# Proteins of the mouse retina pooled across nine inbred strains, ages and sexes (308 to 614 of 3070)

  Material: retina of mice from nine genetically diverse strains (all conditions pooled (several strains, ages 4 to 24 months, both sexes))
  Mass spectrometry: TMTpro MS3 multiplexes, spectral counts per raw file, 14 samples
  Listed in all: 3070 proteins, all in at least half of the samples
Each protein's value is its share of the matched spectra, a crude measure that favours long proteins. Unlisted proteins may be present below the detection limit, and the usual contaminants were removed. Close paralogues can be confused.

| rank | gene | protein id | protein | amount (ppm) |
| --- | --- | --- | --- | --- |
| 308 | Fh | P97807 | Fumarate hydratase, mitochondrial | 770 |
| 309 | Calm1 | P0DP26 | Calmodulin-1 | 770 |
| 310 | Mtco2 | P00405 | Cytochrome c oxidase subunit 2 | 770 |
| 311 | Nono | Q99K48 | Non-POU domain-containing octamer-binding protein | 770 |
| 312 | Ass1 | P16460 | Argininosuccinate synthase | 760 |
| 313 | Amph | Q7TQF7 | Amphiphysin | 760 |
| 314 | Rho | P15409 | Rhodopsin | 760 |
| 315 | Rps3a | P97351 | Small ribosomal subunit protein eS1 | 760 |
| 316 | Glo1 | Q9CPU0 | Lactoylglutathione lyase | 760 |
| 317 | Dhx15 | O35286 | ATP-dependent RNA helicase DHX15 | 760 |
| 318 | Uba2 | Q9Z1F9 | SUMO-activating enzyme subunit 2 | 760 |
| 319 | Ppp1r7 | Q3UM45 | Protein phosphatase 1 regulatory subunit 7 | 760 |
| 320 | Ogdhl | E9Q7L0 | 2-oxoglutarate dehydrogenase-like, mitochondrial | 760 |
| 321 | Rps4x | P62702 | Small ribosomal subunit protein eS4 | 760 |
| 322 | Tln2 | Q71LX4 | Talin-2 | 750 |
| 323 | Macf1 | Q9QXZ0 | Microtubule-actin cross-linking factor 1, isoforms 1/2/3/4 | 750 |
| 324 | Kif5b | Q61768 | Kinesin-1 heavy chain | 750 |
| 325 | Crym | O54983 | Ketimine reductase mu-crystallin | 750 |
| 326 | Prdx1 | P35700 | Peroxiredoxin-1 | 750 |
| 327 | Dlat | Q8BMF4 | Dihydrolipoyllysine-residue acetyltransferase component of pyruvate dehydrogenase complex, mitochondrial | 750 |
| 328 | Ptbp2 | Q91Z31 | Polypyrimidine tract-binding protein 2 | 740 |
| 329 | Scrn1 | Q9CZC8 | Secernin-1 | 740 |
| 330 | Farsb | Q9WUA2 | Phenylalanine--tRNA ligase beta subunit | 740 |
| 331 | Plec | Q9QXS1 | Plectin | 740 |
| 332 | Cct7 | P80313 | T-complex protein 1 subunit eta | 740 |
| 333 | Pitpnm1 | O35954 | Membrane-associated phosphatidylinositol transfer protein 1 | 740 |
| 334 | Agpat3 | Q9D517 | 1-acyl-sn-glycerol-3-phosphate acyltransferase gamma | 740 |
| 335 | Macroh2a2 | Q8CCK0 | Core histone macro-H2A.2 | 730 |
| 336 | Ldhb | P16125 | L-lactate dehydrogenase B chain | 730 |
| 337 | Huwe1 | Q7TMY8 | E3 ubiquitin-protein ligase HUWE1 | 730 |
| 338 | Slc3a2 | P10852 | Amino acid transporter heavy chain SLC3A2 | 730 |
| 339 | Basp1 | Q91XV3 | Brain acid soluble protein 1 | 720 |
| 340 | Glod4 | Q9CPV4 | Glyoxalase domain-containing protein 4 | 720 |
| 341 | Oat | P29758 | Ornithine aminotransferase, mitochondrial | 720 |
| 342 | Nars1 | Q8BP47 | Asparagine--tRNA ligase, cytoplasmic | 720 |
| 343 | Gars1 | Q9CZD3 | Glycine--tRNA ligase | 720 |
| 344 | Napb | P28663 | Beta-soluble NSF attachment protein | 720 |
| 345 | Ctbp2 | P56546 | C-terminal-binding protein 2 | 720 |
| 346 | Atp6v0d1 | P51863 | V-type proton ATPase subunit d 1 | 710 |
| 347 | Hmgb2 | P30681 | High mobility group protein B2 | 710 |
| 348 | Nedd4 | P46935 | E3 ubiquitin-protein ligase NEDD4 | 710 |
| 349 | Rps19 | Q9CZX8 | Small ribosomal subunit protein eS19 | 710 |
| 350 | Hprt1 | P00493 | Hypoxanthine-guanine phosphoribosyltransferase | 710 |
| 351 | G6pdx | Q00612 | Glucose-6-phosphate 1-dehydrogenase X | 710 |
| 352 | Ccar2 | Q8VDP4 | Cell cycle and apoptosis regulator protein 2 | 710 |
| 353 | Rps16 | P14131 | Small ribosomal subunit protein uS9 | 710 |
| 354 | Rs1 | Q9Z1L4 | Retinoschisin | 700 |
| 355 | Apex1 | P28352 | DNA repair nuclease/redox regulator APEX1 | 700 |
| 356 | Akr1b1 | P45376 | Aldo-keto reductase family 1 member B1 | 700 |
| 357 | Dnajc6 | Q80TZ3 | Auxilin | 700 |
| 358 | Impdh1 | P50096 | Inosine-5'-monophosphate dehydrogenase 1 | 700 |
| 359 | Ndrg2 | Q9QYG0 | Protein NDRG2 | 690 |
| 360 | Tagln3 | Q9R1Q8 | Transgelin-3 | 690 |
| 361 | Dctn2 | Q99KJ8 | Dynactin subunit 2 | 690 |
| 362 | Srrt | Q99MR6 | Serrate RNA effector molecule homolog | 690 |
| 363 | Pdhb | Q9D051 | Pyruvate dehydrogenase E1 component subunit beta, mitochondrial | 690 |
| 364 | Ap3b2 | Q9JME5 | AP-3 complex subunit beta-2 | 690 |
| 365 | Smarca5 | Q91ZW3 | SWI/SNF-related matrix-associated actin-dependent regulator of chromatin subfamily A member 5 | 690 |
| 366 | Ywhag | P61982 | 14-3-3 protein gamma | 690 |
| 367 | Anp32e | P97822 | Acidic leucine-rich nuclear phosphoprotein 32 family member E | 680 |
| 368 | Kiaa0513 | Q8R0A7 | Uncharacterized protein KIAA0513 | 680 |
| 369 | Pdxk | Q8K183 | Pyridoxal kinase | 680 |
| 370 | Fkbp4 | P30416 | Peptidyl-prolyl cis-trans isomerase FKBP4 | 680 |
| 371 | Bsg | P18572 | Basigin | 680 |
| 372 | Stx3 | Q64704 | Syntaxin-3 | 670 |
| 373 | Aak1 | Q3UHJ0 | AP2-associated protein kinase 1 | 670 |
| 374 | Prkca | P20444 | Protein kinase C alpha type | 670 |
| 375 | Rpl3 | P27659 | Large ribosomal subunit protein uL3 | 670 |
| 376 | Srsf1 | Q6PDM2 | Serine/arginine-rich splicing factor 1 | 670 |
| 377 | Sod1 | P08228 | Superoxide dismutase [Cu-Zn] | 670 |
| 378 | Dars1 | Q922B2 | Aspartate--tRNA ligase, cytoplasmic | 660 |
| 379 | Rap1gds1 | E9Q912 | Rap1 GTPase-GDP dissociation stimulator 1 | 660 |
| 380 | Rufy3 | Q9D394 | Protein RUFY3 | 660 |
| 381 | Mpp4 | Q6P7F1 | MAGUK p55 subfamily member 4 | 660 |
| 382 | Uqcrfs1 | Q9CR68 | Cytochrome b-c1 complex subunit Rieske, mitochondrial | 660 |
| 383 | Hba-a1 | Q91VB8 | Alpha globin 1 | 660 |
| 384 | Prpf19 | Q99KP6 | Pre-mRNA-processing factor 19 | 650 |
| 385 | Scgn | Q91WD9 | Secretagogin | 650 |
| 386 | Pgm2l1 | Q8CAA7 | Glucose 1,6-bisphosphate synthase | 650 |
| 387 | Ran | P62827 | GTP-binding nuclear protein Ran | 650 |
| 388 | Aldh5a1 | Q8BWF0 | Succinate-semialdehyde dehydrogenase, mitochondrial | 650 |
| 389 | Yars1 | Q91WQ3 | Tyrosine--tRNA ligase, cytoplasmic | 650 |
| 390 | Ddah1 | Q9CWS0 | N(G),N(G)-dimethylarginine dimethylaminohydrolase 1 | 650 |
| 391 | Ckmt1 | P30275 | Creatine kinase U-type, mitochondrial | 650 |
| 392 | Dlg2 | Q91XM9 | Disks large homolog 2 | 650 |
| 393 | Dync1li1 | Q8R1Q8 | Cytoplasmic dynein 1 light intermediate chain 1 | 650 |
| 394 | Hspg2 | Q05793 | Basement membrane-specific heparan sulfate proteoglycan core protein | 640 |
| 395 | Sptb | P15508 | Spectrin beta chain, erythrocytic | 640 |
| 396 | Lrp1 | Q91ZX7 | Prolow-density lipoprotein receptor-related protein 1 | 640 |
| 397 | Hnrnpd | Q60668 | Heterogeneous nuclear ribonucleoprotein D0 | 640 |
| 398 | Cntn1 | P12960 | Contactin-1 | 640 |
| 399 | Ctnna1 | P26231 | Catenin alpha-1 | 640 |
| 400 | Tpm3-rs7 | D3Z2H9 | Tropomyosin 3, related sequence 7 | 640 |
| 401 | Rps5 | P97461 | Small ribosomal subunit protein uS7 | 640 |
| 402 | Idh2 | P54071 | Isocitrate dehydrogenase [NADP], mitochondrial | 630 |
| 403 | Cul5 | Q9D5V5 | Cullin-5 | 630 |
| 404 | Nsfl1c | Q9CZ44 | NSFL1 cofactor p47 | 630 |
| 405 | Rtcb | Q99LF4 | RNA-splicing ligase RtcB homolog | 630 |
| 406 | Rpsa | P14206 | Small ribosomal subunit protein uS2 | 630 |
| 407 | Rhot1 | Q8BG51 | Mitochondrial Rho GTPase 1 | 630 |
| 408 | Gnb5 | P62881 | Guanine nucleotide-binding protein subunit beta-5 | 630 |
| 409 | Rpl7a | P12970 | Large ribosomal subunit protein eL8 | 630 |
| 410 | Fus | P56959 | RNA-binding protein FUS | 620 |
| 411 | Pa2g4 | P50580 | Proliferation-associated protein 2G4 | 620 |
| 412 | Vat1l | Q80TB8 | Synaptic vesicle membrane protein VAT-1 homolog-like | 620 |
| 413 | Rps13 | P62301 | Small ribosomal subunit protein uS15 | 620 |
| 414 | Gucy1b1 | O54865 | Guanylate cyclase soluble subunit beta-1 | 620 |
| 415 | Tnpo1 | Q8BFY9 | Transportin-1 | 620 |
| 416 | Rars1 | Q9D0I9 | Arginine--tRNA ligase, cytoplasmic | 610 |
| 417 | Lrpprc | Q6PB66 | Leucine-rich PPR motif-containing protein, mitochondrial | 610 |
| 418 | Idh3a | Q9D6R2 | Isocitrate dehydrogenase [NAD] subunit alpha, mitochondrial | 610 |
| 419 | Atp1b2 | P14231 | Sodium/potassium-transporting ATPase subunit beta-2 | 610 |
| 420 | Vdac3 | Q60931 | Non-selective voltage-gated ion channel VDAC3 | 610 |
| 421 | Rpl5 | P47962 | Large ribosomal subunit protein uL18 | 610 |
| 422 | Septin5 | Q9Z2Q6 | Septin-5 | 610 |
| 423 | Tnr | Q8BYI9 | Tenascin-R | 600 |
| 424 | Psma1 | Q9R1P4 | Proteasome subunit alpha type-1 | 600 |
| 425 | Smc3 | Q9CW03 | Structural maintenance of chromosomes protein 3 | 600 |
| 426 | Cbr1 | P48758 | Carbonyl reductase [NADPH] 1 | 600 |
| 427 | Eif4a3 | Q91VC3 | Eukaryotic initiation factor 4A-III | 600 |
| 428 | Dpysl5 | Q9EQF6 | Dihydropyrimidinase-related protein 5 | 600 |
| 429 | Nop56 | Q9D6Z1 | Nucleolar protein 56 | 600 |
| 430 | Hdgf | P51859 | Hepatoma-derived growth factor | 600 |
| 431 | Nrxn3 | Q6P9K9 | Neurexin-3 | 600 |
| 432 | Arl3 | Q9WUL7 | ADP-ribosylation factor-like protein 3 | 600 |
| 433 | Cadm2 | Q8BLQ9 | Cell adhesion molecule 2 | 600 |
| 434 | Atp2b2 | Q9R0K7 | Plasma membrane calcium-transporting ATPase 2 | 600 |
| 435 | Cnga1 | P29974 | Cyclic nucleotide-gated channel alpha-1 | 600 |
| 436 | Elavl1 | P70372 | ELAV-like protein 1 | 600 |
| 437 | Idh3b | Q91VA7 | Isocitrate dehydrogenase | 600 |
| 438 | Hnrnpc | Q9Z204 | Heterogeneous nuclear ribonucleoproteins C1/C2 | 600 |
| 439 | Cycs | P62897 | Cytochrome c, somatic | 600 |
| 440 | Selenbp1 | P17563 | Methanethiol oxidase | 590 |
| 441 | Gtf2i | Q9ESZ8 | General transcription factor II-I | 590 |
| 442 | C2cd2l | Q80X80 | Phospholipid transfer protein C2CD2L | 590 |
| 443 | Rab7a | P51150 | Ras-related protein Rab-7a | 590 |
| 444 | Vapa | Q9WV55 | Vesicle-associated membrane protein-associated protein A | 590 |
| 445 | Rom1 | P32958 | Rod outer segment membrane protein 1 | 590 |
| 446 | Ndufa10 | Q99LC3 | NADH dehydrogenase [ubiquinone] 1 alpha subcomplex subunit 10, mitochondrial | 590 |
| 447 | Ube2n | P61089 | Ubiquitin-conjugating enzyme E2 N | 590 |
| 448 | Prdx2 | Q61171 | Peroxiredoxin-2 | 590 |
| 449 | Ahcyl1 | Q80SW1 | S-adenosylhomocysteine hydrolase-like protein 1 | 590 |
| 450 | Ppid | Q9CR16 | Peptidyl-prolyl cis-trans isomerase D | 580 |
| 451 | Prkar1a | Q9DBC7 | cAMP-dependent protein kinase type I-alpha regulatory subunit | 580 |
| 452 | Clta | O08585 | Clathrin light chain A | 580 |
| 453 | Hmgb1 | P63158 | High mobility group protein B1 | 580 |
| 454 | Acat1 | Q8QZT1 | Acetyl-CoA acetyltransferase, mitochondrial | 580 |
| 455 | Myh9 | Q8VDD5 | Myosin-9 | 580 |
| 456 | Calb1 | P12658 | Calbindin | 580 |
| 457 | Hadha | Q8BMS1 | Trifunctional enzyme subunit alpha, mitochondrial | 580 |
| 458 | Nme1 | P15532 | Nucleoside diphosphate kinase A | 580 |
| 459 | Psmd2 | Q8VDM4 | 26S proteasome non-ATPase regulatory subunit 2 | 580 |
| 460 | Crybb3 | Q9JJU9 | Beta-crystallin B3 | 570 |
| 461 | Pdia4 | P08003 | Protein disulfide-isomerase A4 | 570 |
| 462 | Map1a | Q9QYR6 | Microtubule-associated protein 1A | 570 |
| 463 | Gatd3 | Q9D172 | Glutamine amidotransferase-like class 1 domain-containing protein 3, mitochondrial | 570 |
| 464 | Hyou1 | Q9JKR6 | Hypoxia up-regulated protein 1 | 570 |
| 465 | Safb | D3YXK2 | Scaffold attachment factor B1 | 570 |
| 466 | Hnrnpa1 | P49312 | Heterogeneous nuclear ribonucleoprotein A1 | 570 |
| 467 | Unc119 | Q9Z2R6 | Protein unc-119 homolog A | 570 |
| 468 | Snw1 | Q9CSN1 | SNW domain-containing protein 1 | 570 |
| 469 | Gnaz | O70443 | Guanine nucleotide-binding protein G(z) subunit alpha | 570 |
| 470 | Tars1 | Q9D0R2 | Threonine--tRNA ligase 1, cytoplasmic | 570 |
| 471 | Rcn2 | Q8BP92 | Reticulocalbin-2 | 570 |
| 472 | Sf3b2 | Q3UJB0 | Splicing factor 3B subunit 2 | 570 |
| 473 | Gmps | Q3THK7 | GMP synthase [glutamine-hydrolyzing] | 570 |
| 474 | Cops2 | P61202 | COP9 signalosome complex subunit 2 | 560 |
| 475 | Srsf4 | Q8VE97 | Serine/arginine-rich splicing factor 4 | 560 |
| 476 | Mta2 | Q9R190 | Metastasis-associated protein MTA2 | 560 |
| 477 | Akr1a1 | Q9JII6 | Aldo-keto reductase family 1 member A1 | 560 |
| 478 | Ppp2cb | P62715 | Serine/threonine-protein phosphatase 2A catalytic subunit beta isoform | 560 |
| 479 | Dcps | Q9DAR7 | m7GpppX diphosphatase | 560 |
| 480 | Acin1 | Q9JIX8 | Apoptotic chromatin condensation inducer in the nucleus | 560 |
| 481 | Ppme1 | Q8BVQ5 | Protein phosphatase methylesterase 1 | 560 |
| 482 | Camkv | Q3UHL1 | CaM kinase-like vesicle-associated protein | 550 |
| 483 | Uchl1 | Q9R0P9 | Ubiquitin carboxyl-terminal hydrolase isozyme L1 | 550 |
| 484 | Rdh12 | Q8BYK4 | Retinol dehydrogenase 12 | 550 |
| 485 | Cox4i1 | P19783 | Cytochrome c oxidase subunit 4 isoform 1, mitochondrial | 550 |
| 486 | Pura | P42669 | Transcriptional activator protein Pur-alpha | 550 |
| 487 | Slc24a1 | Q91WD8 | Sodium/potassium/calcium exchanger 1 | 540 |
| 488 | Rps7 | P62082 | Small ribosomal subunit protein eS7 | 540 |
| 489 | Uso1 | Q9Z1Z0 | General vesicular transport factor p115 | 540 |
| 490 | Skp1 | Q9WTX5 | S-phase kinase-associated protein 1 | 540 |
| 491 | Pafah1b1 | P63005 | Platelet-activating factor acetylhydrolase IB subunit beta | 540 |
| 492 | Pdxp | P60487 | Chronophin | 540 |
| 493 | Top1 | Q04750 | DNA topoisomerase 1 | 540 |
| 494 | Psmd12 | Q9D8W5 | 26S proteasome non-ATPase regulatory subunit 12 | 540 |
| 495 | Sars1 | P26638 | Serine--tRNA ligase, cytoplasmic | 540 |
| 496 | Erlin2 | Q8BFZ9 | Erlin-2 | 540 |
| 497 | Gsta4 | P24472 | Glutathione S-transferase A4 | 540 |
| 498 | Dstn | Q9R0P5 | Destrin | 540 |
| 499 | Septin11 | Q8C1B7 | Septin-11 | 540 |
| 500 | Slc25a5 | P51881 | ADP/ATP translocase 2 | 540 |
| 501 | Atp1b1 | P14094 | Sodium/potassium-transporting ATPase subunit beta-1 | 540 |
| 502 | Cmas | Q99KK2 | N-acylneuraminate cytidylyltransferase | 540 |
| 503 | Acad9 | Q8JZN5 | Complex I assembly factor ACAD9, mitochondrial | 540 |
| 504 | Copb1 | Q9JIF7 | Coatomer subunit beta | 530 |
| 505 | Rab11b | P46638 | Ras-related protein Rab-11B | 530 |
| 506 | Acsl3 | Q9CZW4 | Fatty acid CoA ligase Acsl3 | 530 |
| 507 | Tceal5 | Q8CCT4 | Transcription elongation factor A protein-like 5 | 530 |
| 508 | Rps2 | P25444 | Small ribosomal subunit protein uS5 | 530 |
| 509 | Ndufs3 | Q9DCT2 | NADH dehydrogenase [ubiquinone] iron-sulfur protein 3, mitochondrial | 530 |
| 510 | Gnb3 | Q61011 | Guanine nucleotide-binding protein G(I)/G(S)/G(T) subunit beta-3 | 530 |
| 511 | Psmc5 | P62196 | 26S proteasome regulatory subunit 8 | 530 |
| 512 | Fam169a | Q5XG69 | Soluble lamin-associated protein of 75 kDa | 530 |
| 513 | Ndufs2 | Q91WD5 | NADH dehydrogenase [ubiquinone] iron-sulfur protein 2, mitochondrial | 530 |
| 514 | Slc25a22 | Q9D6M3 | Mitochondrial glutamate carrier 1 | 530 |
| 515 | Atp5f1c | Q91VR2 | ATP synthase F(1) complex subunit gamma, mitochondrial | 520 |
| 516 | Ak1 | Q9R0Y5 | Adenylate kinase isoenzyme 1 | 520 |
| 517 | Usp9x | P70398 | Ubiquitin carboxyl-terminal hydrolase 9X | 520 |
| 518 | Guk1 | Q64520 | Guanylate kinase | 520 |
| 519 | Cryba2 | Q9JJV1 | Beta-crystallin A2 | 520 |
| 520 | Add3 | Q9QYB5 | Gamma-adducin | 520 |
| 521 | Iars1 | Q8BU30 | Isoleucine--tRNA ligase, cytoplasmic | 520 |
| 522 | Wdr7 | Q920I9 | WD repeat-containing protein 7 | 520 |
| 523 | Ppp3ca | P63328 | Protein phosphatase 3 catalytic subunit alpha | 510 |
| 524 | Cops4 | O88544 | COP9 signalosome complex subunit 4 | 510 |
| 525 | Tf | Q921I1 | Serotransferrin | 510 |
| 526 | Srsf7 | Q8BL97 | Serine/arginine-rich splicing factor 7 | 510 |
| 527 | Rab3c | P62823 | Ras-related protein Rab-3C | 510 |
| 528 | Purb | O35295 | Transcriptional regulator protein Pur-beta | 510 |
| 529 | Otub1 | Q7TQI3 | Ubiquitin thioesterase OTUB1 | 510 |
| 530 | Api5 | O35841 | Apoptosis inhibitor 5 | 510 |
| 531 | Gstp1 | P19157 | Glutathione S-transferase P 1 | 510 |
| 532 | Cryba1 | P02525 | Beta-crystallin A1 | 510 |
| 533 | Ruvbl2 | Q9WTM5 | RuvB-like 2 | 510 |
| 534 | Ktn1 | Q61595 | Kinectin | 510 |
| 535 | Sdhb | Q9CQA3 | Succinate dehydrogenase [ubiquinone] iron-sulfur subunit, mitochondrial | 510 |
| 536 | Spr | Q64105 | Sepiapterin reductase | 510 |
| 537 | Smarcc2 | Q6PDG5 | SWI/SNF complex subunit SMARCC2 | 510 |
| 538 | Nap1l1 | P28656 | Nucleosome assembly protein 1-like 1 | 510 |
| 539 | Psma4 | Q9R1P0 | Proteasome subunit alpha type-4 | 500 |
| 540 | Aldh6a1 | Q9EQ20 | Methylmalonate-semialdehyde/malonate-semialdehyde dehydrogenase [acylating], mitochondrial | 500 |
| 541 | Arpc2 | Q9CVB6 | Actin-related protein 2/3 complex subunit 2 | 500 |
| 542 | Tubb4b | P68372 | Tubulin beta-4B chain | 500 |
| 543 | Adh5 | P28474 | Alcohol dehydrogenase class-3 | 500 |
| 544 | Sv2b | Q8BG39 | Synaptic vesicle glycoprotein 2B | 500 |
| 545 | Psmd1 | Q3TXS7 | 26S proteasome non-ATPase regulatory subunit 1 | 500 |
| 546 | Mapre3 | Q6PER3 | Microtubule-associated protein RP/EB family member 3 | 500 |
| 547 | Cltb | Q6IRU5 | Clathrin light chain B | 500 |
| 548 | Sf3a3 | Q9D554 | Splicing factor 3A subunit 3 | 500 |
| 549 | Auh | Q9JLZ3 | Methylglutaconyl-CoA hydratase, mitochondrial | 500 |
| 550 | Csnk2a1 | Q60737 | Casein kinase II subunit alpha | 500 |
| 551 | Oxct1 | Q9D0K2 | Succinyl-CoA:3-ketoacid coenzyme A transferase 1, mitochondrial | 500 |
| 552 | Etfb | Q9DCW4 | Electron transfer flavoprotein subunit beta | 500 |
| 553 | St13 | Q99L47 | Hsc70-interacting protein | 500 |
| 554 | Psma5 | Q9Z2U1 | Proteasome subunit alpha type-5 | 500 |
| 555 | Rdx | P26043 | Radixin | 500 |
| 556 | Nfasc | Q810U3 | Neurofascin | 490 |
| 557 | Eef1a2 | P62631 | Elongation factor 1-alpha 2 | 490 |
| 558 | Hcfc1 | Q61191 | Host cell factor 1 | 490 |
| 559 | Cap1 | P40124 | Adenylyl cyclase-associated protein 1 | 490 |
| 560 | Psma6 | Q9QUM9 | Proteasome subunit alpha type-6 | 490 |
| 561 | Stmn1 | P54227 | Stathmin | 490 |
| 562 | Cirbp | P60824 | Cold-inducible RNA-binding protein | 490 |
| 563 | Ago2 | Q8CJG0 | Protein argonaute-2 | 490 |
| 564 | Fdps | Q920E5 | Farnesyl pyrophosphate synthase | 490 |
| 565 | Sncb | Q91ZZ3 | Beta-synuclein | 480 |
| 566 | Rab14 | Q91V41 | Ras-related protein Rab-14 | 480 |
| 567 | Actr1a | P61164 | Alpha-centractin | 480 |
| 568 | Fubp1 | Q91WJ8 | Far upstream element-binding protein 1 | 480 |
| 569 | Cotl1 | Q9CQI6 | Coactosin-like protein | 480 |
| 570 | Crygs | O35486 | Gamma-crystallin S | 480 |
| 571 | Aldh7a1 | Q9DBF1 | Alpha-aminoadipic semialdehyde dehydrogenase | 480 |
| 572 | Sf3a1 | Q8K4Z5 | Splicing factor 3A subunit 1 | 480 |
| 573 | Dync1i2 | O88487 | Cytoplasmic dynein 1 intermediate chain 2 | 480 |
| 574 | Tubb2a | Q7TMM9 | Tubulin beta-2A chain | 480 |
| 575 | Prkaca | P05132 | cAMP-dependent protein kinase catalytic subunit alpha | 480 |
| 576 | Rtn1 | Q8K0T0 | Reticulon-1 | 480 |
| 577 | Cadm1 | Q8R5M8 | Cell adhesion molecule 1 | 480 |
| 578 | Acaa2 | Q8BWT1 | 3-ketoacyl-CoA thiolase, mitochondrial | 480 |
| 579 | Rbbp4 | Q60972 | Histone-binding protein RBBP4 | 480 |
| 580 | Ctsd | P18242 | Cathepsin D | 480 |
| 581 | Esd | Q9R0P3 | S-formylglutathione hydrolase | 470 |
| 582 | Opn1sw | P51491 | Short-wave-sensitive opsin 1 | 470 |
| 583 | Numa1 | E9Q7G0 | Nuclear mitotic apparatus protein 1 | 470 |
| 584 | Slc4a10 | Q5DTL9 | Sodium-driven chloride bicarbonate exchanger | 470 |
| 585 | Ptpa | P58389 | Serine/threonine-protein phosphatase 2A activator | 470 |
| 586 | Srsf3 | P84104 | Serine/arginine-rich splicing factor 3 | 470 |
| 587 | Slc6a11 | P31650 | Sodium- and chloride-dependent GABA transporter 3 | 470 |
| 588 | Ptma | P26350 | Prothymosin alpha | 470 |
| 589 | Iqsec3 | Q3TES0 | IQ motif and SEC7 domain-containing protein 3 | 470 |
| 590 | Ckap4 | Q8BMK4 | Cytoskeleton-associated protein 4 | 470 |
| 591 | Gnb2 | P62880 | Guanine nucleotide-binding protein G(I)/G(S)/G(T) subunit beta-2 | 470 |
| 592 | Nadk2 | Q8C5H8 | NAD kinase 2, mitochondrial | 470 |
| 593 | Cnot1 | Q6ZQ08 | CCR4-NOT transcription complex subunit 1 | 470 |
| 594 | Ppib | P24369 | Peptidyl-prolyl cis-trans isomerase B | 470 |
| 595 | Sfxn3 | Q91V61 | Sideroflexin-3 | 470 |
| 596 | Actr3 | Q99JY9 | Actin-related protein 3 | 470 |
| 597 | Eif2s3x | Q9Z0N1 | Eukaryotic translation initiation factor 2 subunit 3, X-linked | 470 |
| 598 | Cdk5 | P49615 | Cyclin-dependent kinase 5 | 470 |
| 599 | Blmh | Q8R016 | Bleomycin hydrolase | 460 |
| 600 | Rps8 | P62242 | Small ribosomal subunit protein eS8 | 460 |
| 601 | Rpl13 | P47963 | Large ribosomal subunit protein eL13 | 460 |
| 602 | Mpc2 | Q9D023 | Mitochondrial pyruvate carrier 2 | 460 |
| 603 | Gnaq | P21279 | Guanine nucleotide-binding protein G(q) subunit alpha | 460 |
| 604 | Samm50 | Q8BGH2 | Sorting and assembly machinery component 50 homolog | 460 |
| 605 | Atp1b3 | P97370 | Sodium/potassium-transporting ATPase subunit beta-3 | 460 |
| 606 | Ckm | P07310 | Creatine kinase M-type | 460 |
| 607 | Thop1 | Q8C1A5 | Thimet oligopeptidase | 460 |
| 608 | Raly | Q64012 | RNA-binding protein Raly | 460 |
| 609 | Alad | P10518 | Delta-aminolevulinic acid dehydratase | 460 |
| 610 | Pgls | Q9CQ60 | 6-phosphogluconolactonase | 460 |
| 611 | Hmga1 | P17095 | High mobility group protein HMG-I/HMG-Y | 460 |
| 612 | H1-0 | P10922 | Histone H1.0 | 460 |
| 613 | Prps1 | Q9D7G0 | Ribose-phosphate pyrophosphokinase 1 | 460 |
| 614 | Rpl24 | Q8BP67 | Large ribosomal subunit protein eL24 | 460 |